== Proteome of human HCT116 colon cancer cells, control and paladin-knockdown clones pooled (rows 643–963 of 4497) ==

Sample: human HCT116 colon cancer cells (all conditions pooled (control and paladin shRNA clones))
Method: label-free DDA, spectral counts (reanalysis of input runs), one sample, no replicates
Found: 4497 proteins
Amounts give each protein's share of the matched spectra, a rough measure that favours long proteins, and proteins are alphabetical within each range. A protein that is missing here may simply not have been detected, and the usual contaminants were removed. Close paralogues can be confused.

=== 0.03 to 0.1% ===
gene,protein
ABCF2,ATP-binding cassette sub-family F member 2
ACAT2,"Acetyl-CoA acetyltransferase, cytosolic"
ACOT9,"Acyl-coenzyme A thioesterase 9, mitochondrial"
ACOX1,Peroxisomal acyl-coenzyme A oxidase 1
ACSL3,Fatty acid CoA ligase Acsl3
ACTL6A,Actin-like protein 6A
ACTR1A,Alpha-centractin
ACTR2,Actin-related protein 2
ADNP,Activity-dependent neuroprotector homeobox protein
ADSS2,Adenylosuccinate synthetase isozyme 2
AFG3L2,Mitochondrial inner membrane m-AAA protease component AFG3L2
AGPS,"Alkyldihydroxyacetonephosphate synthase, peroxisomal"
AHSA1,Activator of 90 kDa heat shock protein ATPase homolog 1
AIFM1,"Apoptosis-inducing factor 1, mitochondrial"
AK2,"Adenylate kinase 2, mitochondrial"
ALDH9A1,4-trimethylaminobutyraldehyde dehydrogenase
ALYREF,THO complex subunit 4
ANP32A,Acidic leucine-rich nuclear phosphoprotein 32 family member A
ANXA11,Annexin A11
ANXA4,Annexin A4
APEH,Acylamino-acid-releasing enzyme
APRT,Adenine phosphoribosyltransferase
ARPC1B,Actin-related protein 2/3 complex subunit 1B
ARPC2,Actin-related protein 2/3 complex subunit 2
ASNS,Asparagine synthetase [glutamine-hydrolyzing]
ASPH,Aspartyl/asparaginyl beta-hydroxylase
ATP5PD,"ATP synthase peripheral stalk subunit d, mitochondrial"
ATP5PO,"ATP synthase peripheral stalk subunit OSCP, mitochondrial"
ATP6V1A,V-type proton ATPase catalytic subunit A
ATXN2L,Ataxin-2-like protein
BAG3,BAG family molecular chaperone regulator 3
BCAP31,B-cell receptor-associated protein 31
BMS1,Ribosome biogenesis protein BMS1 homolog
BRIX1,Ribosome biogenesis protein BRX1 homolog
BSG,Basigin
BTF3,Transcription factor BTF3
BUB3,Mitotic checkpoint protein BUB3
BYSL,Bystin
BZW2,eIF5-mimic protein 1
CAPZA1,F-actin-capping protein subunit alpha-1
CAPZA2,F-actin-capping protein subunit alpha-2
CARS,"Cysteine--tRNA ligase, cytoplasmic"
CAT,Catalase
CDC37,Hsp90 co-chaperone Cdc37
CEBPZ,CCAAT/enhancer-binding protein zeta
COMT,Catechol O-methyltransferase
COPE,Coatomer subunit epsilon
COPS2,COP9 signalosome complex subunit 2
CPSF1,Cleavage and polyadenylation specificity factor subunit 1
CPSF3,Cleavage and polyadenylation specificity factor subunit 3
CPT1A,"Carnitine O-palmitoyltransferase 1, liver isoform"
CRYZ,Quinone oxidoreductase
CUL1,Cullin-1
CUL3,Cullin-3
CUL4B,Cullin-4B
CYC1,"Cytochrome c1, heme protein, mitochondrial"
CYRIB,CYFIP-related Rac1 interactor B
DCTN2,Dynactin subunit 2
DDOST,Dolichyl-diphosphooligosaccharide--protein glycosyltransferase 48 kDa subunit
DDX19A,ATP-dependent RNA helicase DDX19A
DDX23,Probable ATP-dependent RNA helicase DDX23
DDX39A,ATP-dependent RNA helicase DDX39A
DDX54,ATP-dependent RNA helicase DDX54
DDX56,Probable ATP-dependent RNA helicase DDX56
DHX29,ATP-dependent RNA helicase DHX29
DIAPH1,Protein diaphanous homolog 1
DNAJB11,DnaJ homolog subfamily B member 11
DNM2,Dynamin-2
DOCK7,Dedicator of cytokinesis protein 7
DRG1,Developmentally-regulated GTP-binding protein 1
DYNC1I2,Cytoplasmic dynein 1 intermediate chain 2
DYNC1LI1,Cytoplasmic dynein 1 light intermediate chain 1
EIF1,Eukaryotic translation initiation factor 1
EIF2A,Eukaryotic translation initiation factor 2A
EIF2AK2,"Interferon-induced, double-stranded RNA-activated protein kinase"
EIF2S2,Eukaryotic translation initiation factor 2 subunit 2
EIF3F,Eukaryotic translation initiation factor 3 subunit F
EIF3S3,Eukaryotic translation initiation factor 3 subunit H
EIF4A2,Eukaryotic initiation factor 4A-II
EIF4B,Eukaryotic translation initiation factor 4B
EIF6,Eukaryotic translation initiation factor 6
EMG1,Ribosomal RNA small subunit methyltransferase NEP1
ESF1,ESF1 homolog
FAF2,FAS-associated factor 2
FH,"Fumarate hydratase, mitochondrial"
FMC1,Protein FMC1 homolog
FUBP3,Far upstream element-binding protein 3
G3BP2,Ras GTPase-activating protein-binding protein 2
GCLC,Glutamate--cysteine ligase catalytic subunit
GDI1,Rab GDP dissociation inhibitor alpha
GGH,Gamma-glutamyl hydrolase
GIGYF2,GRB10-interacting GYF protein 2
GLO1,Lactoylglutathione lyase
GNAI2,Guanine nucleotide-binding protein G(i) subunit alpha-2
GNL3,Guanine nucleotide-binding protein-like 3
GSS,Glutathione synthetase
GTF3C1,General transcription factor 3C polypeptide 1
H3C1,Histone H3.1
HK1,Hexokinase-1
HMGB2,High mobility group protein B2
HMGCS1,"Hydroxymethylglutaryl-CoA synthase, cytoplasmic"
HNRNPH2,Heterogeneous nuclear ribonucleoprotein H2
HNRNPUL2,Heterogeneous nuclear ribonucleoprotein U-like protein 2
HSD17B12,Very-long-chain 3-oxoacyl-CoA reductase
HSPA4L,Heat shock 70 kDa protein 4L
HSPA6,Heat shock 70 kDa protein 6
HSPE1,"10 kDa heat shock protein, mitochondrial"
HTATSF1,17S U2 SnRNP complex component HTATSF1
IDH3A,"Isocitrate dehydrogenase [NAD] subunit alpha, mitochondrial"
ISYNA1,Inositol-3-phosphate synthase 1
ITGB1,Integrin beta-1
KHDRBS1,"KH domain-containing, RNA-binding, signal transduction-associated protein 1"
KLC1,Kinesin light chain 1
KPNA6,Importin subunit alpha-7
LARP1,La-related protein 1
LRRC59,Leucine-rich repeat-containing protein 59
LRRFIP1,Leucine-rich repeat flightless-interacting protein 1
MACF1,"Microtubule-actin cross-linking factor 1, isoforms 1/2/3/5"
MAGEA9,Melanoma-associated antigen 9
MAGEB2,Melanoma-associated antigen B2
MANF,Mesencephalic astrocyte-derived neurotrophic factor
MAP2K2,Dual specificity mitogen-activated protein kinase kinase 2
MAT2A,S-adenosylmethionine synthase isoform type-2
MDC1,Mediator of DNA damage checkpoint protein 1
MDN1,Midasin
MIF,Macrophage migration inhibitory factor
MSH6,DNA mismatch repair protein Msh6
MTA2,Metastasis-associated protein MTA2
MTCH2,Mitochondrial carrier homolog 2
MVP,Major vault protein
MYO6,Unconventional myosin-VI
NANS,N-acetylneuraminate-9-phosphate synthase
NAP1L4,Nucleosome assembly protein 1-like 4
NIFK,MKI67 FHA domain-interacting nucleolar phosphoprotein
NLN,"Neurolysin, mitochondrial"
NMT1,Glycylpeptide N-tetradecanoyltransferase 1
NQO1,NAD(P)H dehydrogenase [quinone] 1
NRD1,Nardilysin
NUP107,Nuclear pore complex protein Nup107
NUP188,Nucleoporin NUP188
NUP50,Nuclear pore complex protein Nup50
NUP85,Nuclear pore complex protein Nup85
OAT,"Ornithine aminotransferase, mitochondrial"
OGT,UDP-N-acetylglucosamine--peptide N-acetylglucosaminyltransferase 110 kDa subunit
OSBP,Oxysterol-binding protein 1
OTUB1,Ubiquitin thioesterase OTUB1
OXCT1,"Succinyl-CoA:3-ketoacid coenzyme A transferase 1, mitochondrial"
PAFAH1B1,Platelet-activating factor acetylhydrolase IB subunit beta
PAK2,Serine/threonine-protein kinase PAK 2
PDE12,"2',5'-phosphodiesterase 12"
PDHB,"Pyruvate dehydrogenase E1 component subunit beta, mitochondrial"
PDP1,"[Pyruvate dehydrogenase [acetyl-transferring]]-phosphatase 1, mitochondrial"
PELP1,"Proline-, glutamic acid- and leucine-rich protein 1"
PES1,Pescadillo homolog
PFKL,"ATP-dependent 6-phosphofructokinase, liver type"
PGLS,6-phosphogluconolactonase
PGM2,Phosphopentomutase
PGM3,Phosphoacetylglucosamine mutase
PITRM1,"Presequence protease, mitochondrial"
PLOD1,"Procollagen-lysine,2-oxoglutarate 5-dioxygenase 1"
PLRG1,Pleiotropic regulator 1
PMPCA,Mitochondrial-processing peptidase subunit alpha
PNN,Pinin
POP1,Ribonucleases P/MRP protein subunit POP1
POR,NADPH--cytochrome P450 reductase
PPA2,"Inorganic pyrophosphatase 2, mitochondrial"
PRDX3,"Thioredoxin-dependent peroxide reductase, mitochondrial"
PRDX5,"Peroxiredoxin-5, mitochondrial"
PRMT5,Protein arginine N-methyltransferase 5
PRPF4,U4/U6 small nuclear ribonucleoprotein Prp4
PRPS2,Ribose-phosphate pyrophosphokinase 2
PRPSAP2,Phosphoribosyl pyrophosphate synthase-associated protein 2
PRRC2C,Protein PRRC2C
PSIP1,PC4 and SFRS1-interacting protein
PSMA1,Proteasome subunit alpha type-1
PSMA2,Proteasome subunit alpha type-2
PSMA4,Proteasome subunit alpha type-4
PSMA5,Proteasome subunit alpha type-5
PSMA6,Proteasome subunit alpha type-6
PSMB4,Proteasome subunit beta type-4
PSMC6,26S proteasome regulatory subunit 10B
PSMD14,26S proteasome non-ATPase regulatory subunit 14
PSMD7,26S proteasome non-ATPase regulatory subunit 7
PTK7,Inactive tyrosine-protein kinase 7
PTPN11,Tyrosine-protein phosphatase non-receptor type 11
PUM3,Pumilio homolog 3
PUS7,Pseudouridylate synthase 7 homolog
RAB11A,Ras-related protein Rab-11A
RAB14,Ras-related protein Rab-14
RAB1A,Ras-related protein Rab-1A
RAD23B,UV excision repair protein RAD23 homolog B
RANBP1,Ran-specific GTPase-activating protein
RAVER1,Ribonucleoprotein PTB-binding 1
RBM14,RNA-binding protein 14
RBM28,RNA-binding protein 28
RBM39,RNA-binding protein 39
RBM4,RNA-binding protein 4
RBMX,"RNA-binding motif protein, X chromosome, N-terminally processed"
RCC1,Regulator of chromosome condensation
RHOA,Transforming protein RhoA
RO60,RNA-binding protein RO60
RPL12,Large ribosomal subunit protein uL11
RPL18,60S ribosomal protein L18
RPL23A,60S ribosomal protein L23a
RPS10,Small ribosomal subunit protein eS10
RPS11,Small ribosomal subunit protein uS17
RPS13,Small ribosomal subunit protein uS15
RPS14,Small ribosomal subunit protein uS11
RPS16,Small ribosomal subunit protein uS9
RPS18,Small ribosomal subunit protein uS13
RPS26,Small ribosomal subunit protein eS26
RPS9,Small ribosomal subunit protein uS4
RRP1B,Ribosomal RNA processing protein 1 homolog B
RTN4,Reticulon-4
SAE1,SUMO-activating enzyme subunit 1
SART1,U4/U6.U5 tri-snRNP-associated protein 1
SCFD1,Sec1 family domain-containing protein 1
SEC23B,Protein transport protein Sec23B
SEC23IP,SEC23-interacting protein
SEPT11,Septin-11
SEPT7,Septin-7
SEPTIN2,Septin-2
SF1,Splicing factor 1
SFXN1,Sideroflexin-1
SKP1,S-phase kinase-associated protein 1
SLC25A10,Mitochondrial dicarboxylate carrier
SLC25A13,"Electrogenic aspartate/glutamate antiporter SLC25A13, mitochondrial"
SMARCA4,SWI/SNF-related matrix-associated actin-dependent regulator of chromatin subfamily A member 4
SMC4,Structural maintenance of chromosomes protein 4
SNRNP40,U5 small nuclear ribonucleoprotein 40 kDa protein
SNRNP70,U1 small nuclear ribonucleoprotein 70 kDa
SNRPA1,U2 small nuclear ribonucleoprotein A'
SNRPD2,Small nuclear ribonucleoprotein Sm D2
SNW1,SNW domain-containing protein 1
SPAG9,C-Jun-amino-terminal kinase-interacting protein 4
SPR,Sepiapterin reductase
SRM,Spermidine synthase
SRP72,Signal recognition particle subunit SRP72
SRPRA,Signal recognition particle receptor subunit alpha
SRRT,Serrate RNA effector molecule homolog
SRSF2,Serine/arginine-rich-splicing factor 2
ST13,Hsc70-interacting protein
STAU1,Double-stranded RNA-binding protein Staufen homolog 1
SUGT1,Protein SGT1 homolog
TALDO1,Transaldolase
TBCD,Tubulin-specific chaperone D
TCEA1,Transcription elongation factor A protein 1
TCERG1,Transcription elongation regulator 1
TCF25,Ribosome quality control complex subunit TCF25
TCOF1,Treacle protein
TIMM44,Mitochondrial import inner membrane translocase subunit TIM44
TJP1,"Tight junction protein 1 (Zona occludens 1), isoform CRA_e"
TKFC,Triokinase/FMN cyclase
TOMM34,Mitochondrial import receptor subunit TOM34
TOMM40,Mitochondrial import receptor subunit TOM40 homolog
TPM2,Tropomyosin beta chain
TPM4,Tropomyosin alpha-4 chain
TRMT10C,tRNA methyltransferase 10 homolog C
TUBB3,Tubulin beta-3 chain
TUBG1,Tubulin gamma-1 chain
TWF2,Twinfilin-2
TXNL1,Thioredoxin-like protein 1
UMPS,Uridine 5'-monophosphate synthase
USP11,Ubiquitin carboxyl-terminal hydrolase
USP15,Ubiquitin carboxyl-terminal hydrolase 15
USP39,Ubiquitin carboxyl-terminal hydrolase 39
UTP14A,U3 small nucleolar RNA-associated protein 14 homolog A
UTP15,U3 small nucleolar RNA-associated protein 15 homolog
VAPA,Vesicle-associated membrane protein-associated protein A
WDR12,Ribosome biogenesis protein WDR12
WDR74,WD repeat-containing protein 74
WDR75,WD repeat-containing protein 75
XPNPEP1,Xaa-Pro aminopeptidase 1
XPOT,Exportin-T

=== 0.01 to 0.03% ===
symbol,protein_name
AKR1B1,Aldo-keto reductase family 1 member B1
AP1B1,AP-1 complex subunit beta-1
ATP5PB,"ATP synthase peripheral stalk subunit b, mitochondrial"
BAG2,BAG family molecular chaperone regulator 2
BCCIP,BRCA2 and CDKN1A-interacting protein
CMBL,Carboxymethylenebutenolidase homolog
CSTF3,Cleavage stimulation factor subunit 3
CUL2,Cullin-2
ERP44,Endoplasmic reticulum resident protein 44
FDXR,"NADPH:adrenodoxin oxidoreductase, mitochondrial"
GEMIN4,Gem-associated protein 4
GLOD4,Glyoxalase domain-containing protein 4
GNPDA1,Glucosamine-6-phosphate deaminase 1
GRSF1,G-rich sequence factor 1
GSPT1,Eukaryotic peptide chain release factor GTP-binding subunit ERF3A
GTF3C4,General transcription factor 3C polypeptide 4
HBS1L,HBS1-like protein
HMOX2,Heme oxygenase 2
HP1BP3,Heterochromatin protein 1-binding protein 3
LYAR,Cell growth-regulating nucleolar protein
MRTO4,mRNA turnover protein 4 homolog
MYG1,MYG1 exonuclease
NME2P1,Putative nucleoside diphosphate kinase
NOL11,Nucleolar protein 11
NOLC1,Nucleolar and coiled-body phosphoprotein 1
NUCB1,Nucleobindin-1
OGA,Protein O-GlcNAcase
OSBPL8,Oxysterol-binding protein-related protein 8
PRPSAP1,Phosphoribosyl pyrophosphate synthase-associated protein 1
PSMB2,Proteasome subunit beta type-2
PSMD4,26S proteasome non-ATPase regulatory subunit 4
RAB2A,Ras-related protein Rab-2A
RCN2,Reticulocalbin-2
RFC2,Replication factor C subunit 2
RFC5,Replication factor C subunit 5
RNPEP,Aminopeptidase B
RPL38,Large ribosomal subunit protein eL38
RPLP1,Large ribosomal subunit protein P1
RPS15A,Small ribosomal subunit protein uS8
RTRAF,"RNA transcription, translation and transport factor protein"
SNX1,Sorting nexin-1
TBCA,Tubulin-specific chaperone A
TUBB6,Tubulin beta-6 chain
UBE2K,Ubiquitin-conjugating enzyme E2 K
UBE2L3,Ubiquitin-conjugating enzyme E2 L3
VAT1,Synaptic vesicle membrane protein VAT-1 homolog
VDAC3,Non-selective voltage-gated ion channel VDAC3